== rplC Large ribosomal subunit protein uL3 in Zymomonas mobilis ==

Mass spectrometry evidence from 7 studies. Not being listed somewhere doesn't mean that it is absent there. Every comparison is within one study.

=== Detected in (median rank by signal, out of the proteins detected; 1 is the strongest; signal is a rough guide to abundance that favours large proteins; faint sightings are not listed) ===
  cultured cells	rank 40 of 1500 (7 studies, 35 to 46)

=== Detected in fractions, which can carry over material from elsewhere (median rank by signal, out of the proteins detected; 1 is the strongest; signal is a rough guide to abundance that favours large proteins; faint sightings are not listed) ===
  cultured cells, culture medium	rank 51 of 1200 (1 study)

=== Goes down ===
  cell pellets of Zymomonas mobilis ZM4 expressing Caulobacter crescentus glycosyl hydrolase GH3 | cellobiose-adapted growth vs glucose growth | 1.7× (n=3)
  extracellular fraction (culture supernatant) of Zymomonas mobilis ZM4 expressing Caulobacter crescentus glycosyl hydrolase GH3 | cellobiose-adapted growth vs glucose growth | 1.9× (n=3)